== TANK binding kinase 1 (TBK1) in Gallus gallus ==

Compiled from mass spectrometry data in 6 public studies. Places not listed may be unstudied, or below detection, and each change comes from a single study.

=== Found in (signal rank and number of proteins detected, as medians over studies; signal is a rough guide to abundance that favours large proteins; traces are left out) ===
brain	no. 1400 of 6300 (1 study)
DT40 cells	no. 2500 of 6100 (1 study)
bursa of Fabricius (Gallus gallus with Reticuloendotheliosis virus)	no. 2600 of 5600 (1 study)
midbrain	no. 3700 of 5800 (1 study)
chondrogenic micromass culture	no. 3800 of 5900 (1 study)
liver	no. 3700 of 5300 (1 study)